Rattus norvegicus Gne Bifunctional UDP-N-acetylglucosamine 2-epimerase/N-acetylmannosamine kinase

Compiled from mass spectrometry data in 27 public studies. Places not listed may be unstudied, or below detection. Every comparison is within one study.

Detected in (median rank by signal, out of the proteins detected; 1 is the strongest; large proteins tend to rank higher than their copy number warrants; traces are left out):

• submandibular gland — no. 740 of 4700 (1 study)
• liver — no. 630 of 3300 (13 studies, middle half 500 to 810)
• colon — no. 590 of 1800 (1 study)
• primary hepatocytes — no. 680 of 2200 (1 study)
• oligodendrocyte precursor cells — no. 1300 of 3400 (1 study)
• RCS cells — no. 1500 of 3400 (1 study)
• kidney — no. 1500 of 2800 (2 studies, 1200 to 1800)
• primitive heart tube — no. 2800 of 7100 (1 study)
• spleen — no. 1700 of 2600 (1 study)
• lung — no. 2700 of 6400 (2 studies, 1800 to 3700)
• INS-1E cells — no. 3600 of 10000 (1 study)
• PC12 cells — no. 2300 of 3900 (1 study)
• INS-1 832/13 cells — no. 2200 of 3200 (1 study)
• heart primordium — no. 3400 of 7200 (1 study)
• spinal cord — no. 4000 of 7100 (1 study)
• glomerulus — no. 4000 of 6200 (1 study)
• cultured neuronal cells — no. 4200 of 6300 (1 study)
• neurointermediate lobe of pituitary — no. 4800 of 7800 (1 study)

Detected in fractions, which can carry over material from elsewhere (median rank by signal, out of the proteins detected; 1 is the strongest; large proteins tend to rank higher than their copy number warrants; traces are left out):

• INS-1E cells, cytoplasm — no. 1500 of 6800 (1 study)

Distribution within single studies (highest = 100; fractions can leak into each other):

• liver 100, lung 5, spleen 5, kidney 3
• fractions of INS-1E cells: cytoplasm 100, whole 29, nucleus 3, membranes 3

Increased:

• TNBS-induced ulcerative colitis vs untreated control, in colon tissue of rats: 1.8× (n=3)

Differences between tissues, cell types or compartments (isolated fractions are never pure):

• brain vs liver, in Rattus norvegicus: quantified only in liver (n=3)
• cytoplasm vs total lysate, in Rattus norvegicus INS-1E cells: 2.7× higher (n=3)
• membrane fraction vs total lysate, in Rattus norvegicus INS-1E cells: 9.8× lower (n=3)
• nucleus vs total lysate, in Rattus norvegicus INS-1E cells: 8.4× lower (n=3)
• kidney vs liver, in Rattus norvegicus: quantified only in liver (n=3)
• liver vs brain, in Rattus norvegicus: 43× higher (n=8, technical repeats)
• testis vs liver, in Rattus norvegicus: quantified only in liver (n=3)